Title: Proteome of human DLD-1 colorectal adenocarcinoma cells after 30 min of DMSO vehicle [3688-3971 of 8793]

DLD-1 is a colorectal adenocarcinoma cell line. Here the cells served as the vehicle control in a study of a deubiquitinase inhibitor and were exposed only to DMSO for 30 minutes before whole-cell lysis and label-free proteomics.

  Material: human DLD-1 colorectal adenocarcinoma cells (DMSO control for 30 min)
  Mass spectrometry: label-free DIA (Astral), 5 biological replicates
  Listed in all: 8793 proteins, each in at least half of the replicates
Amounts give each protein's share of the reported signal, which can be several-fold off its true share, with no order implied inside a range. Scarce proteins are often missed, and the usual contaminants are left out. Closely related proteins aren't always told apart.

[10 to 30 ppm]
  AAMDC, Mth938 domain-containing protein [Q9H7C9]
  ABR, Active breakpoint cluster region-related protein [Q12979]
  ABRAXAS2, BRISC complex subunit Abraxas 2 [Q15018]
  ACBD6, Acyl-CoA-binding domain-containing protein 6 [Q9BR61]
  ACSF3, Malonate--CoA ligase ACSF3, mitochondrial [Q4G176]
  ADGRG1, Adhesion G-protein coupled receptor G1 [Q9Y653]
  ADISSP, Adipose-secreted signaling protein [Q9GZN8]
  ADNP, Activity-dependent neuroprotector homeobox protein [Q9H2P0]
  AIF1L, Allograft inflammatory factor 1-like [Q9BQI0]
  AKT1S1, Proline-rich AKT1 substrate 1 [Q96B36]
  AKT2, RAC-beta serine/threonine-protein kinase [P31751]
  AKTIP, AKT-interacting protein [Q9H8T0]
  ALG8, Dolichyl pyrophosphate Glc1Man9GlcNAc2 alpha-1,3-glucosyltransferase [Q9BVK2]
  ALG9, Alpha-1,2-mannosyltransferase ALG9 [Q9H6U8]
  ALKBH5, RNA demethylase ALKBH5 [Q6P6C2]
  ANAPC1, Anaphase-promoting complex subunit 1 [Q9H1A4]
  ANAPC13, Anaphase-promoting complex subunit 13 [Q9BS18]
  ANKHD1, Ankyrin repeat and KH domain-containing protein 1 [Q8IWZ3]
  ARAP1, Arf-GAP with Rho-GAP domain, ANK repeat and PH domain-containing protein 1 [Q96P48]
  ARHGAP5, Rho GTPase-activating protein 5 [Q13017]
  ARHGEF10L, Rho guanine nucleotide exchange factor 10-like protein [Q9HCE6]
  ARID2, AT-rich interactive domain-containing protein 2 [Q68CP9]
  ARIH2, E3 ubiquitin-protein ligase ARIH2 [O95376]
  ARL14EP, ARL14 effector protein [Q8N8R7]
  ARL6IP6, ADP-ribosylation factor-like protein 6-interacting protein 6 [Q8N6S5]
  ASDURF, ASNSD1 upstream open reading frame protein [L0R819]
  ATE1, Arginyl-tRNA--protein transferase 1 [O95260]
  ATG4B, Cysteine protease ATG4B [Q9Y4P1]
  ATR, Serine/threonine-protein kinase ATR [Q13535]
  B4GALT1, Beta-1,4-galactosyltransferase 1 [P15291]
  BCAP29, B-cell receptor-associated protein 29 [Q9UHQ4]
  BLOC1S6, Biogenesis of lysosome-related organelles complex 1 subunit 6 [Q9UL45]
  BPNT2, Golgi-resident adenosine 3',5'-bisphosphate 3'-phosphatase [Q9NX62]
  BRD9, Bromodomain-containing protein 9 [Q9H8M2]
  BSDC1, BSD domain-containing protein 1 [Q9NW68]
  BUD13, BUD13 homolog [Q9BRD0]
  CA13, Carbonic anhydrase 13 [Q8N1Q1]
  CARNMT1, Carnosine N-methyltransferase [Q8N4J0]
  CC2D1B, Coiled-coil and C2 domain-containing protein 1B [Q5T0F9]
  CCDC9, Coiled-coil domain-containing protein 9 [Q9Y3X0]
  CCNY, Cyclin-Y [Q8ND76]
  CCZ1B/CCZ1, Vacuolar fusion protein CCZ1 homolog B [P86790]
  CDH3, Cadherin-3 [P22223]
  CDK6, Cyclin-dependent kinase 6 [Q00534]
  CERT1, Ceramide transfer protein [Q9Y5P4]
  CGGBP1, CGG triplet repeat-binding protein 1 [Q9UFW8]
  CHAF1B, Chromatin assembly factor 1 subunit B [Q13112]
  CHD1L, Chromodomain-helicase-DNA-binding protein 1-like [Q86WJ1]
  CHMP1B, Charged multivesicular body protein 1b [Q7LBR1]
  CHPF, Chondroitin sulfate synthase 2 [Q8IZ52]
  CLDN2, Claudin-2 [P57739]
  CLU, Clusterin [P10909]
  CNPY3, Protein canopy homolog 3 [Q9BT09]
  COG5, Conserved oligomeric Golgi complex subunit 5 [Q9UP83]
  CSK, Tyrosine-protein kinase CSK [P41240]
  CSNK1D, Casein kinase I isoform delta [P48730]
  CSNK1E, Casein kinase I isoform epsilon [P49674]
  CTSC, Dipeptidyl peptidase 1 [P53634]
  CTTNBP2NL, CTTNBP2 N-terminal-like protein [Q9P2B4]
  CYBC1, Cytochrome b-245 chaperone 1 [Q9BQA9]
  DBR1, Lariat debranching enzyme [Q9UK59]
  DCAF1, DDB1- and CUL4-associated factor 1 [Q9Y4B6]
  DDX28, Probable ATP-dependent RNA helicase DDX28 [Q9NUL7]
  DHRS1, Dehydrogenase/reductase SDR family member 1 [Q96LJ7]
  DLG3, Disks large homolog 3 [Q92796]
  DNAJC1, DnaJ homolog subfamily C member 1 [Q96KC8]
  DPH2, 2-(3-amino-3-carboxypropyl)histidine synthase subunit 2 [Q9BQC3]
  DSCC1, Sister chromatid cohesion protein DCC1 [Q9BVC3]
  DYM, Dymeclin [Q7RTS9]
  EARS2, Nondiscriminating glutamyl-tRNA synthetase EARS2, mitochondrial [Q5JPH6]
  ECT2, Protein ECT2 [Q9H8V3]
  EDIL3, EGF-like repeat and discoidin I-like domain-containing protein 3 [O43854]
  EFL1, Elongation factor-like GTPase 1 [Q7Z2Z2]
  EHHADH, Peroxisomal bifunctional enzyme [Q08426]
  ELF1, ETS-related transcription factor Elf-1 [P32519]
  EMC6, ER membrane protein complex subunit 6 [Q9BV81]
  EML2, Echinoderm microtubule-associated protein-like 2 [O95834]
  EPB41L5, Band 4.1-like protein 5 [Q9HCM4]
  EXOC1, Exocyst complex component 1 [Q9NV70]
  EXOC2, Exocyst complex component 2 [Q96KP1]
  EXOC3, Exocyst complex component 3 [O60645]
  EXOC5, Exocyst complex component 5 [O00471]
  F3, Tissue factor [P13726]
  FAM118B, Protein FAM118B [Q9BPY3]
  FAM32A, Protein FAM32A [Q9Y421]
  FAM83H, Protein FAM83H [Q6ZRV2]
  FBXO30, F-box only protein 30 [Q8TB52]
  FCHO2, F-BAR domain only protein 2 [Q0JRZ9]
  FMC1, Protein FMC1 homolog [Q96HJ9]
  FOXK1, Forkhead box protein K1 [P85037]
  FOXRED1, FAD-dependent oxidoreductase domain-containing protein 1 [Q96CU9]
  FTSJ1, tRNA (cytidine(32)/guanosine(34)-2'-O)-methyltransferase [Q9UET6]
  FUNDC2, FUN14 domain-containing protein 2 [Q9BWH2]
  GALM, Galactose mutarotase [Q96C23]
  GALNT6, Polypeptide N-acetylgalactosaminyltransferase 6 [Q8NCL4]
  GGA1, ADP-ribosylation factor-binding protein GGA1 [Q9UJY5]
  GLRX, Glutaredoxin-1 [P35754]
  GLTP, Glycolipid transfer protein [Q9NZD2]
  GLYR1, Cytokine-like nuclear factor N-PAC [Q49A26]
  GNB4, Guanine nucleotide-binding protein subunit beta-4 [Q9HAV0]
  GNPAT, Dihydroxyacetone phosphate acyltransferase [O15228]
  GNPDA2, Glucosamine-6-phosphate deaminase 2 [Q8TDQ7]
  GPATCH4, G patch domain-containing protein 4 [Q5T3I0]
  GTF2H1, General transcription factor IIH subunit 1 [P32780]
  GTF2H5, General transcription factor IIH subunit 5 [Q6ZYL4]
  GTPBP3, 5-taurinomethyluridine-[tRNA] synthase subunit GTPB3, mitochondrial [Q969Y2]
  HABP4, Intracellular hyaluronan-binding protein 4 [Q5JVS0]
  HAUS1, HAUS augmin-like complex subunit 1 [Q96CS2]
  HDGFL3, Hepatoma-derived growth factor-related protein 3 [Q9Y3E1]
  HMGCR, 3-hydroxy-3-methylglutaryl-coenzyme A reductase [P04035]
  HS2ST1, Heparan sulfate 2-O-sulfotransferase 1 [Q7LGA3]
  IER3IP1, Immediate early response 3-interacting protein 1 [Q9Y5U9]
  IFT27, Intraflagellar transport protein 27 homolog [Q9BW83]
  INTS14, Integrator complex subunit 14 [Q96SY0]
  IRF2BPL, Probable E3 ubiquitin-protein ligase IRF2BPL [Q9H1B7]
  ISCU, Iron-sulfur cluster assembly enzyme ISCU [Q9H1K1]
  ITM2C, Integral membrane protein 2C [Q9NQX7]
  ITPR2, Inositol 1,4,5-trisphosphate-gated calcium channel ITPR2 [Q14571]
  KAT7, Histone acetyltransferase KAT7 [O95251]
  KIF18B, Kinesin-like protein KIF18B [Q86Y91]
  KIFAP3, Kinesin-associated protein 3 [Q92845]
  KIFC1, Kinesin-like protein KIFC1 [Q9BW19]
  KNOP1, Lysine-rich nucleolar protein 1 [Q1ED39]
  LARP7, La-related protein 7 [Q4G0J3]
  LCLAT1, Lysocardiolipin acyltransferase 1 [Q6UWP7]
  LCMT1, Leucine carboxyl methyltransferase 1 [Q9UIC8]
  LDLRAP1, Low density lipoprotein receptor adapter protein 1 [Q5SW96]
  LEMD3, Inner nuclear membrane protein Man1 [Q9Y2U8]
  LGMN, Legumain [Q99538]
  LLGL1, Lethal(2) giant larvae protein homolog 1 [Q15334]
  LMBRD1, Lysosomal cobalamin transport escort protein LMBD1 [Q9NUN5]
  LMO7, LIM domain only protein 7 [Q8WWI1]
  LPIN1, Phosphatidate phosphatase LPIN1 [Q14693]
  LRRC42, Leucine-rich repeat-containing protein 42 [Q9Y546]
  LRRFIP2, Leucine-rich repeat flightless-interacting protein 2 [Q9Y608]
  LYSMD2, LysM and putative peptidoglycan-binding domain-containing protein 2 [Q8IV50]
  LZTS2, Leucine zipper putative tumor suppressor 2 [Q9BRK4]
  MACROD1, ADP-ribose glycohydrolase MACROD1 [Q9BQ69]
  MAN2B1, Lysosomal alpha-mannosidase [O00754]
  MBLAC2, Acyl-coenzyme A thioesterase MBLAC2 [Q68D91]
  MCCC1, Methylcrotonoyl-CoA carboxylase subunit alpha, mitochondrial [Q96RQ3]
  MDP1, Magnesium-dependent phosphatase 1 [Q86V88]
  MED10, Mediator of RNA polymerase II transcription subunit 10 [Q9BTT4]
  MED17, Mediator of RNA polymerase II transcription subunit 17 [Q9NVC6]
  MED19, Mediator of RNA polymerase II transcription subunit 19 [A0JLT2]
  MED23, Mediator of RNA polymerase II transcription subunit 23 [Q9ULK4]
  MED27, Mediator of RNA polymerase II transcription subunit 27 [Q6P2C8]
  METTL3, N(6)-adenosine-methyltransferase catalytic subunit METTL3 [Q86U44]
  MICU2, Calcium uptake protein 2, mitochondrial [Q8IYU8]
  MID1, E3 ubiquitin-protein ligase Midline-1 [O15344]
  MINDY4, Probable ubiquitin carboxyl-terminal hydrolase MINDY-4 [Q4G0A6]
  MIS12, Protein MIS12 homolog [Q9H081]
  MITD1, MIT domain-containing protein 1 [Q8WV92]
  MRPL18, Large ribosomal subunit protein uL18m [Q9H0U6]
  MRPL22, Large ribosomal subunit protein uL22m [Q9NWU5]
  MRPL32, Large ribosomal subunit protein bL32m [Q9BYC8]
  MRPS11, Small ribosomal subunit protein uS11m [P82912]
  NAGA, Alpha-N-acetylgalactosaminidase [P17050]
  NCAPD3, Condensin-2 complex subunit D3 [P42695]
  NCOA6, Nuclear receptor coactivator 6 [Q14686]
  NDUFA11, NADH dehydrogenase [ubiquinone] 1 alpha subcomplex subunit 11 [Q86Y39]
  NFKBIE, NF-kappa-B inhibitor epsilon [O00221]
  NOL8, Nucleolar protein 8 [Q76FK4]
  NRM, Nurim [Q8IXM6]
  NT5DC3, 5'-nucleotidase domain-containing protein 3 [Q86UY8]
  NUDT4, Diphosphoinositol polyphosphate phosphohydrolase 2 [Q9NZJ9]
  NUDT8, Mitochondrial coenzyme A diphosphatase NUDT8 [Q8WV74]
  NUMB, Protein numb homolog [P49757]
  OPTN, Optineurin [Q96CV9]
  PAK1, Serine/threonine-protein kinase PAK 1 [Q13153]
  PARP4, Protein mono-ADP-ribosyltransferase PARP4 [Q9UKK3]
  PDCD2, Programmed cell death protein 2 [Q16342]
  PDXP, Chronophin [Q96GD0]
  PGGT1B, Geranylgeranyl transferase type-1 subunit beta [P53609]
  PHF14, PHD finger protein 14 [O94880]
  PHF3, PHD finger protein 3 [Q92576]
  PI4K2A, Phosphatidylinositol 4-kinase type 2-alpha [Q9BTU6]
  PKN1, Serine/threonine-protein kinase N1 [Q16512]
  PNPLA2, Patatin-like phospholipase domain-containing protein 2 [Q96AD5]
  POLA1, DNA polymerase alpha catalytic subunit [P09884]
  POP4, Ribonuclease P protein subunit p29 [O95707]
  PPIL3, Peptidyl-prolyl cis-trans isomerase-like 3 [Q9H2H8]
  PREPL, Prolyl endopeptidase-like [Q4J6C6]
  PRRC2B, Protein PRRC2B [Q5JSZ5]
  PRXL2B, Prostamide/prostaglandin F synthase [Q8TBF2]
  PSMG4, Proteasome assembly chaperone 4 [Q5JS54]
  PTDSS2, Phosphatidylserine synthase 2 [Q9BVG9]
  PTPRG, Receptor-type tyrosine-protein phosphatase gamma [P23470]
  PURB, Transcriptional regulator protein Pur-beta [Q96QR8]
  RAB11FIP1, Rab11 family-interacting protein 1 [Q6WKZ4]
  RAB22A, Ras-related protein Rab-22A [Q9UL26]
  RAB8B, Ras-related protein Rab-8B [Q92930]
  RBM41, RNA-binding protein 41 [Q96IZ5]
  RBM5, RNA-binding protein 5 [P52756]
  RBM6, RNA-binding protein 6 [P78332]
  RBMX2, RNA-binding motif protein, X-linked 2 [Q9Y388]
  RDH14, Retinol dehydrogenase 14 [Q9HBH5]
  REXO4, RNA exonuclease 4 [Q9GZR2]
  RFC1, Replication factor C subunit 1 [P35251]
  RICTOR, Rapamycin-insensitive companion of mTOR [Q6R327]
  RIOK1, Serine/threonine-protein kinase RIO1 [Q9BRS2]
  RMND5A, E3 ubiquitin-protein transferase RMND5A [Q9H871]
  RNF149, E3 ubiquitin-protein ligase RNF149 [Q8NC42]
  RP2, Protein XRP2 [O75695]
  RPF1, Ribosome production factor 1 [Q9H9Y2]
  RPP40, Ribonuclease P protein subunit p40 [O75818]
  RPRD2, Regulation of nuclear pre-mRNA domain-containing protein 2 [Q5VT52]
  RRAGC, Ras-related GTP-binding protein C [Q9HB90]
  RSL24D1, Probable ribosome biogenesis protein RLP24 [Q9UHA3]
  SAAL1, Protein SAAL1 [Q96ER3]
  SASH1, SAM and SH3 domain-containing protein 1 [O94885]
  SBNO1, Protein strawberry notch homolog 1 [A3KN83]
  SGF29, SAGA-associated factor 29 [Q96ES7]
  SH3BP1, SH3 domain-binding protein 1 [Q9Y3L3]
  SHC1, SHC-transforming protein 1 [P29353]
  SHROOM3, Protein Shroom3 [Q8TF72]
  SIRT1, NAD-dependent protein deacetylase sirtuin-1 [Q96EB6]
  SLC16A3, Monocarboxylate transporter 4 [O15427]
  SLC27A4, Long-chain fatty acid transport protein 4 [Q6P1M0]
  SLC30A7, Zinc transporter 7 [Q8NEW0]
  SLX9, Ribosome biogenesis protein SLX9 homolog [Q9NSI2]
  SNTB2, Beta-2-syntrophin [Q13425]
  SNX4, Sorting nexin-4 [O95219]
  SPAST, Spastin [Q9UBP0]
  SRPK2, SRSF protein kinase 2 [P78362]
  STX10, Syntaxin-10 [O60499]
  SUGP2, SURP and G-patch domain-containing protein 2 [Q8IX01]
  SURF1, Surfeit locus protein 1 [Q15526]
  SYF2, Pre-mRNA-splicing factor SYF2 [O95926]
  SYVN1, E3 ubiquitin-protein ligase synoviolin [Q86TM6]
  TBC1D23, TBC1 domain family member 23 [Q9NUY8]
  TENT4B, Terminal nucleotidyltransferase 4B [Q8NDF8]
  TERF2IP, Telomeric repeat-binding factor 2-interacting protein 1 [Q9NYB0]
  TFCP2, Alpha-globin transcription factor CP2 [Q12800]
  TFDP1, Transcription factor Dp-1 [Q14186]
  THBS1, Thrombospondin-1 [P07996]
  THUMPD3, tRNA (guanine(6)-N(2))-methyltransferase THUMP3 [Q9BV44]
  TIMM10, Mitochondrial import inner membrane translocase subunit Tim10 [P62072]
  TIMM29, Mitochondrial import inner membrane translocase subunit Tim29 [Q9BSF4]
  TMBIM1, Protein lifeguard 3 [Q969X1]
  TMEM106B, Transmembrane protein 106B [Q9NUM4]
  TMEM87A, Transmembrane protein 87A [Q8NBN3]
  TNNC1, Troponin C, slow skeletal and cardiac muscles [P63316]
  TOM1, Target of Myb1 membrane trafficking protein [O60784]
  TOM1L2, TOM1-like protein 2 [Q6ZVM7]
  TOMM5, Mitochondrial import receptor subunit TOM5 homolog [Q8N4H5]
  TPBG, Trophoblast glycoprotein [Q13641]
  TPM2, Tropomyosin beta chain [P07951]
  TRAM1, Translocating chain-associated membrane protein 1 [Q15629]
  TRRAP, Transformation/transcription domain-associated protein [Q9Y4A5]
  TSPAN14, Tetraspanin-14 [Q8NG11]
  TSPAN6, Tetraspanin-6 [O43657]
  TSPAN8, Tetraspanin-8 [P19075]
  TUBGCP6, Gamma-tubulin complex component 6 [Q96RT7]
  TXNRD2, Thioredoxin reductase 2, mitochondrial [Q9NNW7]
  UACA, Uveal autoantigen with coiled-coil domains and ankyrin repeats [Q9BZF9]
  UBE2Q1, Ubiquitin-conjugating enzyme E2 Q1 [Q7Z7E8]
  UBE4B, Ubiquitin conjugation factor E4 B [O95155]
  UBP1, Upstream-binding protein 1 [Q9NZI7]
  UNC119B, Protein unc-119 homolog B [A6NIH7]
  UPF3B, Regulator of nonsense transcripts 3B [Q9BZI7]
  UQCC1, Ubiquinol-cytochrome c reductase complex assembly factor 1 [Q9NVA1]
  USP25, Ubiquitin carboxyl-terminal hydrolase 25 [Q9UHP3]
  VHL, von Hippel-Lindau disease tumor suppressor [P40337]
  VMA12, Vacuolar ATPase assembly protein VMA12 [Q8N511]
  VPS26C, Vacuolar protein sorting-associated protein 26C [O14972]
  VPS36, Vacuolar protein-sorting-associated protein 36 [Q86VN1]
  VPS51, Vacuolar protein sorting-associated protein 51 homolog [Q9UID3]
  VPS52, Vacuolar protein sorting-associated protein 52 homolog [Q8N1B4]
  VPS53, Vacuolar protein sorting-associated protein 53 homolog [Q5VIR6]
  VTI1A, Vesicle transport through interaction with t-SNAREs homolog 1A [Q96AJ9]
  WASHC2A, WASH complex subunit 2A [Q641Q2]
  WDR33, pre-mRNA 3' end processing protein WDR33 [Q9C0J8]
  WLS, Protein wntless homolog [Q5T9L3]
  XRN1, 5'-3' exoribonuclease 1 [Q8IZH2]
  YES1, Tyrosine-protein kinase Yes [P07947]
  YLPM1, YLP motif-containing protein 1 [P49750]
  YME1L1, ATP-dependent zinc metalloprotease YME1L1 [Q96TA2]
  YRDC, Threonylcarbamoyl-AMP synthase [Q86U90]
  ZMAT2, Zinc finger matrin-type protein 2 [Q96NC0]
  ZNF552, Zinc finger protein 552 [Q9H707]
  ZNF706, Zinc finger protein 706 [Q9Y5V0]
  ZSWIM8, Zinc finger SWIM domain-containing protein 8 [A7E2V4]
  ZZEF1, Zinc finger ZZ-type and EF-hand domain-containing protein 1 [O43149]